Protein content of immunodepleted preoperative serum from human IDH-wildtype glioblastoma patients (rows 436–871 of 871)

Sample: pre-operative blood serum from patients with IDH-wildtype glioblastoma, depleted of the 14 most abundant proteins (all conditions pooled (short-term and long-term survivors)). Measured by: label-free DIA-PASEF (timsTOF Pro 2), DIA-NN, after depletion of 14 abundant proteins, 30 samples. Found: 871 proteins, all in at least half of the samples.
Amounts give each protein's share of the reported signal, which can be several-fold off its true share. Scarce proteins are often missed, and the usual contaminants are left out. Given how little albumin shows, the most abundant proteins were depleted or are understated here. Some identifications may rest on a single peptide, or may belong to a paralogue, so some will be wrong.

rank	symbol	name	abundance (ppm)	found in
436	GSR	Glutathione reductase, mitochondrial	35	30/30
437	ADA2	Adenosine deaminase 2	35	29/30
438	NID2	Nidogen-2	35	29/30
439	CAP1	Adenylyl cyclase-associated protein 1	34	30/30
440	SGSM2	Small G protein signaling modulator 2	34	28/30
441	CHI3L1	Chitinase-3-like protein 1	34	29/30
442	GOLM1	Golgi membrane protein 1	34	29/30
443	ITGA2B	Integrin alpha-IIb	34	29/30
444	ACTN1	Alpha-actinin-1	33	29/30
445	SERPINA1	Alpha-1-antitrypsin	33	30/30
446	PNP	Purine nucleoside phosphorylase	33	29/30
447	ZYX	Zyxin	32	29/30
448	LTA4H	Leukotriene A-4 hydrolase	32	29/30
449	PSMA7	Proteasome subunit alpha type-7	32	30/30
450	TIMP2	Metalloproteinase inhibitor 2	32	29/30
451	SUSD5	Sushi domain-containing protein 5	32	28/30
452	OBSCN	Obscurin	32	28/30
453	IGF2R	Cation-independent mannose-6-phosphate receptor	31	29/30
454	SERPINB1	Leukocyte elastase inhibitor	31	29/30
455	IL1R2	Interleukin-1 receptor type 2	31	30/30
456	ISLR	Immunoglobulin superfamily containing leucine-rich repeat protein	30	29/30
457	GSTP1	Glutathione S-transferase P	30	29/30
458	ENPEP	Glutamyl aminopeptidase	30	30/30
459	CTSG	Cathepsin G	30	30/30
460	PRDX1	Peroxiredoxin-1	30	29/30
461	TUBB1	Tubulin beta-1 chain	30	29/30
462	FABP4	Fatty acid-binding protein, adipocyte	30	26/30
463	PSMA5	Proteasome subunit alpha type-5	29	29/30
464	ARPC5	Actin-related protein 2/3 complex subunit 5	29	29/30
465	ARHGDIB	Rho GDP-dissociation inhibitor 2	29	29/30
466	PRKCSH	Glucosidase 2 subunit beta	29	29/30
467	ANTXR2	Anthrax toxin receptor 2	29	30/30
468	EXTL2	Exostosin-like 2	28	29/30
469	EIF4ENIF1	Eukaryotic translation initiation factor 4E transporter	28	26/30
470	GPT	Alanine aminotransferase 1	28	29/30
471	PSMB4	Proteasome subunit beta type-4	28	29/30
472	SH3BGRL	Adapter SH3BGRL	28	29/30
473	PRAP1	Proline-rich acidic protein 1	27	29/30
474	MERTK	Tyrosine-protein kinase Mer	27	29/30
475	VCAN	Versican core protein	27	30/30
476	GSTK1	Glutathione S-transferase kappa 1	27	28/30
477	SELP	P-selectin	27	29/30
478	PLXNB2	Plexin-B2	27	30/30
479	ARPC3	Actin-related protein 2/3 complex subunit 3	27	29/30
480	ARPC4	Actin-related protein 2/3 complex subunit 4	27	29/30
481	FLT4	Vascular endothelial growth factor receptor 3	26	29/30
482	FGFR1	Fibroblast growth factor receptor 1	26	29/30
483	TPM1	Tropomyosin alpha-1 chain	26	27/30
484	STAB1	Stabilin-1	26	29/30
485	CHGA	Chromogranin-A	26	29/30
486	SNED1	Sushi, nidogen and EGF-like domain-containing protein 1	25	30/30
487	CALD1	Caldesmon	25	28/30
488	ACTR2	Actin-related protein 2	25	28/30
489	NEGR1	Neuronal growth regulator 1	25	29/30
490	GP6	Platelet glycoprotein VI	25	29/30
491	NCAM2	Neural cell adhesion molecule 2	25	29/30
492	MYL6	Myosin light polypeptide 6	25	28/30
493	TF	Serotransferrin	24	30/30
494	ST3GAL6	Type 2 lactosamine alpha-2,3-sialyltransferase	24	29/30
495	TMSB4X	Thymosin beta-4	24	29/30
496	CHIT1	Chitotriosidase-1	24	29/30
497	NRCAM	Neuronal cell adhesion molecule	24	29/30
498	IHH	Indian hedgehog protein	24	30/30
499	WDR1	WD repeat-containing protein 1	24	29/30
500	PSMA4	Proteasome subunit alpha type-4	24	30/30
501	TFRC	Transferrin receptor protein 1	24	29/30
502	PRL	Prolactin	23	25/30
503	CTSF	Cathepsin F	23	29/30
504	COL6A2	Collagen alpha-2(VI) chain	23	30/30
505	YWHAE	14-3-3 protein epsilon	23	30/30
506	THBS4	Thrombospondin-4	23	29/30
507	GOT1	Aspartate aminotransferase, cytoplasmic	23	30/30
508	AZU1	Azurocidin	22	28/30
509	PRDX5	Peroxiredoxin-5, mitochondrial	22	29/30
510	CTSC	Dipeptidyl peptidase 1	22	29/30
511	NUCB1	Nucleobindin-1	22	29/30
512	RNH1	Ribonuclease inhibitor	22	29/30
513	ACTR3	Actin-related protein 3	22	30/30
514	UGP2	UTP--glucose-1-phosphate uridylyltransferase	22	29/30
515	ERAP2	Endoplasmic reticulum aminopeptidase 2	22	23/30
516	MAPRE2	Microtubule-associated protein RP/EB family member 2	21	28/30
517	PPIC	Peptidyl-prolyl cis-trans isomerase C	21	20/30
518	LASP1	LIM and SH3 domain protein 1	21	28/30
519	EXT1	Exostosin-1	21	29/30
520	PAM	Peptidyl-glycine alpha-amidating monooxygenase	21	29/30
521	IGHG1	Immunoglobulin heavy constant gamma 1	21	25/30
522	EDEM3	ER degradation-enhancing alpha-mannosidase-like protein 3	21	22/30
523	LY6G6F	Lymphocyte antigen 6 complex locus protein G6f	21	29/30
524	FABP5	Fatty acid-binding protein 5	21	25/30
525	ARHGDIA	Rho GDP-dissociation inhibitor 1	20	29/30
526	RSU1	Ras suppressor protein 1	20	28/30
527	INHBE	Inhibin beta E chain	20	29/30
528	CSRP1	Cysteine and glycine-rich protein 1	20	25/30
529	SFTPB	Pulmonary surfactant-associated protein B	20	29/30
530	ACY1	Aminoacylase-1	20	29/30
531	ERP44	Endoplasmic reticulum resident protein 44	20	27/30
532	MUC6	Mucin-6	20	28/30
533	ASL	Argininosuccinate lyase	20	29/30
534	NRP2	Neuropilin-2	20	29/30
535	IDH1	Isocitrate dehydrogenase [NADP] cytoplasmic	20	29/30
536	ERAP1	Endoplasmic reticulum aminopeptidase 1	20	28/30
537	B3GNT8	UDP-GlcNAc:betaGal beta-1,3-N-acetylglucosaminyltransferase 8	19	29/30
538	RAB7A	Ras-related protein Rab-7a	19	28/30
539	NECTIN1	Nectin-1	19	29/30
540	STOM	Stomatin	19	29/30
541	CTSZ	Cathepsin Z	19	30/30
542	RAB27B	Ras-related protein Rab-27B	19	26/30
543	ADGRF5	Adhesion G protein-coupled receptor F5	19	29/30
544	OIT3	Oncoprotein-induced transcript 3 protein	19	29/30
545	AK9	Adenylate kinase 9	19	29/30
546	BIN2	Bridging integrator 2	19	26/30
547	TIE1	Tyrosine-protein kinase receptor Tie-1	19	24/30
548	CD248	Endosialin	18	28/30
549	PDGFRB	Platelet-derived growth factor receptor beta	18	29/30
550	PSAP	Prosaposin	18	29/30
551	PGLYRP1	Peptidoglycan recognition protein 1	18	22/30
552	CD84	SLAM family member 5	18	29/30
553	HBD	Hemoglobin subunit delta	18	30/30
554	CNTN4	Contactin-4	18	29/30
555	IGF2	Insulin-like growth factor 2	18	29/30
556	DBI	Acyl-CoA-binding protein	18	30/30
557	CARS1	Cysteine--tRNA ligase, cytoplasmic	18	29/30
558	PTPRZ1	Receptor-type tyrosine-protein phosphatase zeta	17	28/30
559	CDH6	Cadherin-6	17	28/30
560	VIM	Vimentin	17	30/30
561	PRCP	Lysosomal Pro-X carboxypeptidase	17	29/30
562	HEG1	Protein HEG homolog 1	17	29/30
563	EXT2	Exostosin-2	17	30/30
564	CKM	Creatine kinase M-type	17	30/30
565	XPNPEP2	Xaa-Pro aminopeptidase 2	17	27/30
566	PSMA6	Proteasome subunit alpha type-6	17	30/30
567	MAN2A2	Alpha-mannosidase 2x	17	30/30
568	DKK3	Dickkopf-related protein 3	17	29/30
569	ATF6B	Cyclic AMP-dependent transcription factor ATF-6 beta	17	29/30
570	AMY2A	Pancreatic alpha-amylase	16	24/30
571	MMP3	Stromelysin-1	16	30/30
572	BASP1	Brain acid soluble protein 1	16	30/30
573	MMP8	Neutrophil collagenase	16	30/30
574	SRI	Sorcin	16	26/30
575	PSMB2	Proteasome subunit beta type-2	16	28/30
576	MSLN	Mesothelin	16	29/30
577	MGAT1	Alpha-1,3-mannosyl-glycoprotein 2-beta-N-acetylglucosaminyltransferase	16	29/30
578	MAPRE1	Microtubule-associated protein RP/EB family member 1	16	29/30
579	PGM1	Phosphoglucomutase-1	16	29/30
580	VSIG4	V-set and immunoglobulin domain-containing protein 4	16	29/30
581	CBLN4	Cerebellin-4	15	29/30
582	CTSA	Lysosomal protective protein	15	29/30
583	MADCAM1	Mucosal addressin cell adhesion molecule 1	15	29/30
584	AK1	Adenylate kinase isoenzyme 1	15	28/30
585	ANTXR1	Anthrax toxin receptor 1	15	30/30
586	CDHR5	Cadherin-related family member 5	15	29/30
587	HEXA	Beta-hexosaminidase subunit alpha	15	29/30
588	SPANXN4	Sperm protein associated with the nucleus on the X chromosome N4	15	29/30
589	PRR16	Protein Largen	15	29/30
590	PGLS	6-phosphogluconolactonase	15	29/30
591	HPR	Haptoglobin-related protein	15	29/30
592	CDHR2	Cadherin-related family member 2	14	26/30
593	ITGB3	Integrin beta-3	14	29/30
594	SPP1	Osteopontin	14	29/30
595	TRHDE	Thyrotropin-releasing hormone-degrading ectoenzyme	14	29/30
596	ALDH1A1	Aldehyde dehydrogenase 1A1	14	29/30
597	SPON1	Spondin-1	14	23/30
598	SDC4	Syndecan-4	14	27/30
599	LOXL3	Lysyl oxidase homolog 3	14	29/30
600	EPHA1	Ephrin type-A receptor 1	14	29/30
601	EGFR	Epidermal growth factor receptor	14	29/30
602	RNASE4	Ribonuclease 4	14	24/30
603	PLEK	Pleckstrin	14	28/30
604	SMPDL3A	Cyclic GMP-AMP phosphodiesterase SMPDL3A	14	29/30
605	RAB35	Ras-related protein Rab-35	14	25/30
606	OMD	Osteomodulin	13	27/30
607	CAPN1	Calpain-1 catalytic subunit	13	29/30
608	PTPRS	Receptor-type tyrosine-protein phosphatase S	13	29/30
609	VAT1	Synaptic vesicle membrane protein VAT-1 homolog	13	26/30
610	COL15A1	Collagen alpha-1(XV) chain	13	29/30
611	BPIFB1	BPI fold-containing family B member 1	13	27/30
612	APOA5	Apolipoprotein A-V	13	27/30
613	MTPN	Myotrophin	13	28/30
614	MET	Hepatocyte growth factor receptor	13	29/30
615	ADGRL4	Adhesion G protein-coupled receptor L4	13	30/30
616	PECAM1	Platelet endothelial cell adhesion molecule	13	27/30
617	PSMB1	Proteasome subunit beta type-1	13	29/30
618	PLXND1	Plexin-D1	13	29/30
619	SOD2	Superoxide dismutase [Mn], mitochondrial	13	30/30
620	ANGPTL8	Angiopoietin-like protein 8	13	24/30
621	HPD	4-hydroxyphenylpyruvate dioxygenase	13	29/30
622	CRIPT	Cysteine-rich PDZ-binding protein	13	29/30
623	ADAMTSL2	ADAMTS-like protein 2	13	29/30
624	GDI2	Rab GDP dissociation inhibitor beta	13	30/30
625	ILK	Scaffold protein ILK	12	29/30
626	ARG1	Arginase-1	12	28/30
627	INPP5F	Phosphatidylinositide phosphatase SAC2	12	28/30
628	FGG	Fibrinogen gamma chain	12	30/30
629	RAN	GTP-binding nuclear protein Ran	12	28/30
630	ALAD	Delta-aminolevulinic acid dehydratase	12	29/30
631	RAD23B	UV excision repair protein RAD23 homolog B	12	28/30
632	GANAB	Neutral alpha-glucosidase AB	12	29/30
633	LDLR	Low-density lipoprotein receptor	12	29/30
634	SCGB1A1	Uteroglobin	12	28/30
635	PCMT1	Protein-L-isoaspartate(D-aspartate) O-methyltransferase	12	29/30
636	CRKL	Crk-like protein	12	19/30
637	PM20D1	N-fatty-acyl-amino acid synthase/hydrolase PM20D1	12	23/30
638	TXNDC17	Thioredoxin domain-containing protein 17	12	29/30
639	CDH23	Cadherin-23	12	22/30
640	APLP2	Amyloid beta precursor like protein 2	12	28/30
641	PIWIL2	Piwi-like protein 2	12	23/30
642	TGFBR3	Transforming growth factor beta receptor type 3	12	27/30
643	NEXN	Nexilin	12	24/30
644	MGP	Matrix Gla protein	12	29/30
645	MRC1	Macrophage mannose receptor 1	12	30/30
646	CSPG4	Chondroitin sulfate proteoglycan 4	12	29/30
647	KCNA7	Potassium voltage-gated channel subfamily A member 7	11	24/30
648	CTSS	Cathepsin S	11	29/30
649	LECT2	Leukocyte cell-derived chemotaxin-2	11	28/30
650	CSTB	Cystatin-B	11	28/30
651	HSP90AA1	Heat shock protein HSP 90-alpha	11	29/30
652	SLC9A3R1		11	27/30
653	G6PD	Glucose-6-phosphate 1-dehydrogenase	11	26/30
654	HLA-B	HLA class I histocompatibility antigen, B alpha chain	11	29/30
655	GUCA2A	Guanylin	11	29/30
656	CNN2	Calponin-2	11	28/30
657	FBP1	Fructose-1,6-bisphosphatase 1	11	22/30
658	NEDD8	Ubiquitin-like protein NEDD8	11	27/30
659	LAMB2	Laminin subunit beta-2	11	28/30
660	SDC1	Syndecan-1	11	28/30
661	ARPC2	Actin-related protein 2/3 complex subunit 2	11	28/30
662	F8	Coagulation factor VIII	11	22/30
663	CLC	Galectin-10	10	24/30
664	CAPZB	F-actin-capping protein subunit beta	10	29/30
665	PCDH18	Protocadherin-18	10	29/30
666	NIF3L1	NIF3-like protein 1	10	29/30
667	ENDOD1	Endonuclease domain-containing 1 protein	10	29/30
668	TFPI	Tissue factor pathway inhibitor	10	29/30
669	ANXA3	Annexin A3	10	28/30
670	RETN	Resistin	10	27/30
671	LGALS3	Galectin-3	10	29/30
672	L1CAM	Neural cell adhesion molecule L1	10	29/30
673	ASGR2	Asialoglycoprotein receptor 2	10	29/30
674	LAMA2	Laminin subunit alpha-2	9.9	29/30
675	HSPB1	Heat shock protein beta-1	9.8	28/30
676	ERICH3	Glutamate-rich protein 3	9.8	26/30
677	IL13RA1	Interleukin-13 receptor subunit alpha-1	9.7	29/30
678	ANXA5	Annexin A5	9.6	28/30
679	MARCO	Macrophage receptor MARCO	9.6	29/30
680	UBA1	Ubiquitin-like modifier-activating enzyme 1	9.5	28/30
681	CLEC11A	C-type lectin domain family 11 member A	9.5	29/30
682	YWHAH	14-3-3 protein eta	9.5	29/30
683	CRHBP	Corticotropin-releasing factor-binding protein	9.5	29/30
684	PDIA4	Protein disulfide-isomerase A4	9.4	29/30
685	ATF6	Cyclic AMP-dependent transcription factor ATF-6 alpha	9.2	26/30
686	SEMA4A	Semaphorin-4A	9.2	26/30
687	PTK7	Inactive tyrosine-protein kinase 7	9.2	28/30
688	IGFBP1	Insulin-like growth factor-binding protein 1	9.2	28/30
689	ECI1	Enoyl-CoA delta isomerase 1, mitochondrial	9	26/30
690	CR1	Complement receptor type 1	9	21/30
691	ADAMDEC1	ADAM DEC1	9	27/30
692	ANXA1	Annexin A1	8.9	27/30
693	CILP2	Cartilage intermediate layer protein 2	8.9	29/30
694	GALNT2	Polypeptide N-acetylgalactosaminyltransferase 2	8.9	29/30
695	HK3	Hexokinase-3	8.9	24/30
696	SEMG1	Semenogelin-1	8.8	24/30
697	ITGA2	Integrin alpha-2	8.8	27/30
698	PGAM1	Phosphoglycerate mutase 1	8.7	29/30
699	VASP	Vasodilator-stimulated phosphoprotein	8.7	29/30
700	YWHAB	14-3-3 protein beta/alpha	8.7	27/30
701	GP2	Pancreatic secretory granule membrane major glycoprotein GP2	8.7	29/30
702	UBE2L3	Ubiquitin-conjugating enzyme E2 L3	8.5	16/30
703	REG1A	Lithostathine-1-alpha	8.5	22/30
704	YWHAG	14-3-3 protein gamma	8.5	28/30
705	AGRN	Agrin	8.3	28/30
706	MYOC	Myocilin	8.3	24/30
707	CCN2	CCN family member 2	8.3	22/30
708	MAN1B1	Endoplasmic reticulum mannosyl-oligosaccharide 1,2-alpha-mannosidase	8.3	22/30
709	FAM3C	Protein FAM3C	8.3	29/30
710	IGKC	Immunoglobulin kappa constant	8.2	29/30
711	FABP6	Gastrotropin	8.2	24/30
712	HPRT1	Hypoxanthine-guanine phosphoribosyltransferase	8.2	22/30
713	AHCY	Adenosylhomocysteinase	8.2	29/30
714	ESAM	Endothelial cell-selective adhesion molecule	8.2	29/30
715	KRT8	Keratin, type II cytoskeletal 8	8.1	19/30
716	BHMT	Betaine--homocysteine S-methyltransferase 1	8.1	16/30
717	CD58	Lymphocyte function-associated antigen 3	8.1	29/30
718	IL1RL1	Interleukin-1 receptor-like 1	8.1	22/30
719	OSMR	Oncostatin-M-specific receptor subunit beta	8	29/30
720	PKHD1L1	Fibrocystin-L	8	25/30
721	LGALS1	Galectin-1	7.9	25/30
722	OLFM2	Noelin-2	7.9	29/30
723	GLO1	Lactoylglutathione lyase	7.9	21/30
724	GDI1	Rab GDP dissociation inhibitor alpha	7.8	27/30
725	ITGB2	Integrin beta-2	7.8	26/30
726	CEACAM1	Cell adhesion molecule CEACAM1	7.8	29/30
727	RGMA	Repulsive guidance molecule A	7.6	27/30
728	CPA1	Carboxypeptidase A1	7.5	23/30
729	CES1	Liver carboxylesterase 1	7.5	27/30
730	ART4	Ecto-ADP-ribosyltransferase 4	7.5	29/30
731	DSC2	Desmocollin-2	7.4	25/30
732	S100A12	Protein S100-A12	7.4	20/30
733	YARS1	Tyrosine--tRNA ligase, cytoplasmic	7.4	25/30
734	SDCBP	Syntenin-1	7.4	29/30
735	PYGL	Glycogen phosphorylase, liver form	7.2	25/30
736	PCDH12	Protocadherin-12	7.2	29/30
737	TREH	Trehalase	7.2	21/30
738	CR2	Complement receptor type 2	7.2	23/30
739	FEN1	Flap endonuclease 1	7.1	23/30
740	C6orf120	UPF0669 protein C6orf120	7.1	29/30
741	LILRB5	Leukocyte immunoglobulin-like receptor subfamily B member 5	7	29/30
742	RTN4	Reticulon-4	7	20/30
743	DSP	Desmoplakin	7	22/30
744	KCTD12	BTB/POZ domain-containing protein KCTD12	7	29/30
745	SHH	Sonic hedgehog protein	6.9	25/30
746	ACP1	Low molecular weight phosphotyrosine protein phosphatase	6.9	26/30
747	ANGPT1	Angiopoietin-1	6.8	26/30
748	PARP14	Protein mono-ADP-ribosyltransferase PARP14	6.8	26/30
749	PAFAH1B3	Platelet-activating factor acetylhydrolase IB subunit alpha1	6.8	29/30
750	GLOD4	Glyoxalase domain-containing protein 4	6.8	28/30
751	EEF1G	Elongation factor 1-gamma	6.8	23/30
752	MAN1C1	Mannosyl-oligosaccharide 1,2-alpha-mannosidase IC	6.7	23/30
753	NME3	Nucleoside diphosphate kinase 3	6.7	29/30
754	CBR1	Carbonyl reductase [NADPH] 1	6.7	29/30
755	BLVRA	Biliverdin reductase A	6.6	25/30
756	SLC38A10	Solute carrier family 38 member 10	6.5	27/30
757	PNLIP	Pancreatic triacylglycerol lipase	6.5	23/30
758	CX3CR1	CX3C chemokine receptor 1	6.5	25/30
759	COL3A1	Collagen alpha-1(III) chain	6.4	29/30
760	GNAI2	Guanine nucleotide-binding protein G(i) subunit alpha-2	6.3	27/30
761	LAMC1	Laminin subunit gamma-1	6.3	25/30
762	ANXA7	Annexin A7	6.2	25/30
763	OLA1	Obg-like ATPase 1	6.2	24/30
764	PARVB	Beta-parvin	6.1	25/30
765	CTSH	Pro-cathepsin H	6.1	29/30
766	HNRNPA2B1	Heterogeneous nuclear ribonucleoproteins A2/B1	6.1	20/30
767	TXNDC5	Thioredoxin domain-containing protein 5	6	20/30
768	GMFG	Glia maturation factor gamma	5.8	22/30
769	HYAL1	Hyaluronidase-1	5.7	25/30
770	LILRA2	Leukocyte immunoglobulin-like receptor subfamily A member 2	5.7	29/30
771	TBCA	Tubulin-specific chaperone A	5.6	27/30
772	MMP19	Matrix metalloproteinase-19	5.6	29/30
773	SPN	Leukosialin	5.5	28/30
774	STX7	Syntaxin-7	5.5	24/30
775	CD163	Scavenger receptor cysteine-rich type 1 protein M130	5.5	22/30
776	NCK2	Cytoplasmic protein NCK2	5.4	19/30
777	PDCD1LG2	Programmed cell death 1 ligand 2	5.4	26/30
778	ESD	S-formylglutathione hydrolase	5.3	29/30
779	CDC42BPG	Serine/threonine-protein kinase MRCK gamma	5.3	22/30
780	XYLT2	Xylosyltransferase 2	5.3	24/30
781	PSMA3	Proteasome subunit alpha type-3	5.3	28/30
782	RNASE3	Eosinophil cationic protein	5.1	21/30
783	ANGPTL6	Angiopoietin-related protein 6	5.1	26/30
784	PDIA6	Protein disulfide-isomerase A6	5	23/30
785	EPB41	Protein 4.1	5	26/30
786	CD59	CD59 glycoprotein	5	28/30
787	ALPL	Alkaline phosphatase, tissue-nonspecific isozyme	4.9	29/30
788	DPM3	Dolichol-phosphate mannosyltransferase subunit 3	4.9	28/30
789	TUBB	Tubulin beta chain	4.8	19/30
790	GCLC	Glutamate--cysteine ligase catalytic subunit	4.8	25/30
791	CPB1	Carboxypeptidase B	4.7	18/30
792	CAPZA1	F-actin-capping protein subunit alpha-1	4.7	21/30
793	PTPRK	Receptor-type tyrosine-protein phosphatase kappa	4.6	23/30
794	HLA-C	HLA class I histocompatibility antigen, C alpha chain	4.6	24/30
795	WDR44	WD repeat-containing protein 44	4.5	26/30
796	STOML3	Stomatin-like protein 3	4.5	18/30
797	MPIG6B	Megakaryocyte and platelet inhibitory receptor G6b	4.3	23/30
798	HMCN2	Hemicentin-2	4.3	20/30
799	HSPA4	Heat shock 70 kDa protein 4	4.3	22/30
800	MNDA	Myeloid cell nuclear differentiation antigen	4.3	21/30
801	GPC1	Glypican-1	4.2	24/30
802	ITGAM	Integrin alpha-M	4.2	25/30
803	GP1BB	Platelet glycoprotein Ib beta chain	4.2	18/30
804	ENTPD5	Nucleoside diphosphate phosphatase ENTPD5	4.1	25/30
805	WARS1	Tryptophan--tRNA ligase, cytoplasmic	4.1	26/30
806	SORD	Sorbitol dehydrogenase	4.1	19/30
807	CTSW	Cathepsin W	4.1	25/30
808	CTSL	Procathepsin L	4.1	19/30
809	SLC4A1	Band 3 anion transport protein	4	20/30
810	BDP1	Transcription factor TFIIIB component B'' homolog	4	27/30
811	PGM2	Phosphopentomutase	4	25/30
812	ATIC	Bifunctional purine biosynthesis protein ATIC	4	23/30
813	PCSK6	Proprotein convertase subtilisin/kexin type 6	4	24/30
814	TWF2	Twinfilin-2	3.9	20/30
815	HMGB2	High mobility group protein B2	3.9	22/30
816	HTRA1	Serine protease HTRA1	3.8	26/30
817	TCN2	Transcobalamin-2	3.8	21/30
818	LMNA	Prelamin-A/C	3.7	20/30
819	USP14	Ubiquitin carboxyl-terminal hydrolase 14	3.7	24/30
820	TKFC	Triokinase/FMN cyclase	3.7	19/30
821	RNASET2	Ribonuclease T2	3.6	23/30
822	TSKU	Tsukushi	3.5	18/30
823	STIP1	Stress-induced-phosphoprotein 1	3.5	18/30
824	CPD	Carboxypeptidase D	3.4	19/30
825	PSMB8	Proteasome subunit beta type-8	3.4	18/30
826	PSMA2	Proteasome subunit alpha type-2	3.4	16/30
827	SKAP2	Src kinase-associated phosphoprotein 2	3.3	18/30
828	ABHD14B	Putative protein-lysine deacylase ABHD14B	3.3	19/30
829	RNPEP	Aminopeptidase B	3.3	23/30
830	TYMP	Thymidine phosphorylase	3.3	22/30
831	ARSA	Arylsulfatase A	3.3	15/30
832	ITGA1	Integrin alpha-1	3.2	21/30
833	SIAE	Sialate O-acetylesterase	3.2	22/30
834	SNCA	Alpha-synuclein	3.2	23/30
835	CCS	Copper chaperone for superoxide dismutase	3.2	17/30
836	DCXR	L-xylulose reductase	3.2	20/30
837	PADI4	Protein-arginine deiminase type-4	3.2	19/30
838	PTX3	Pentraxin-related protein PTX3	3.2	19/30
839	FBN1	Fibrillin-1	3.1	26/30
840	MYRF	Myelin regulatory factor	3	22/30
841	LTBP2	Latent-transforming growth factor beta-binding protein 2	2.8	29/30
842	EHD3	EH domain-containing protein 3	2.8	21/30
843	ARSG	Arylsulfatase G	2.7	24/30
844	ANXA11	Annexin A11	2.6	18/30
845	PCK2	Phosphoenolpyruvate carboxykinase [GTP], mitochondrial	2.5	16/30
846	DBNL	Drebrin-like protein	2.4	25/30
847	EGF	Pro-epidermal growth factor	2.4	17/30
848	TXNL1	Thioredoxin-like protein 1	2.4	22/30
849	LMAN1	Protein ERGIC-53	2.3	15/30
850	ATP5F1A	ATP synthase F(1) complex subunit alpha, mitochondrial	2.3	15/30
851	RPIA	Ribose-5-phosphate isomerase	2.3	16/30
852	PSMB3	Proteasome subunit beta type-3	2.3	18/30
853	IGHA1	Immunoglobulin heavy constant alpha 1	2.2	20/30
854	CCT3	T-complex protein 1 subunit gamma	2.2	19/30
855	ENO2	Gamma-enolase	2.2	24/30
856	MANSC1	MANSC domain-containing protein 1	2	18/30
857	CAPG	Macrophage-capping protein	2	21/30
858	MSTN	Growth/differentiation factor 8	2	16/30
859	GGT5	Glutathione hydrolase 5 proenzyme	1.9	20/30
860	NSFL1C	NSFL1 cofactor p47	1.9	17/30
861	RAP1B	Ras-related protein Rap-1b	1.8	23/30
862	TMEM40	Transmembrane protein 40	1.6	18/30
863	JUP	Junction plakoglobin	1.6	19/30
864	CORO1C	Coronin-1C	1.5	18/30
865	CAND1	Cullin-associated NEDD8-dissociated protein 1	1.4	19/30
866	SNAP23	Synaptosomal-associated protein 23	1.4	16/30
867	PRTN3	Myeloblastin	1.3	15/30
868	UCHL3	Ubiquitin carboxyl-terminal hydrolase isozyme L3	1.2	15/30
869	SERPINE2	Glia-derived nexin	1.1	19/30
870	DBN1	Drebrin	0.9	19/30
871	TPP1	Tripeptidyl-peptidase 1	0.58	15/30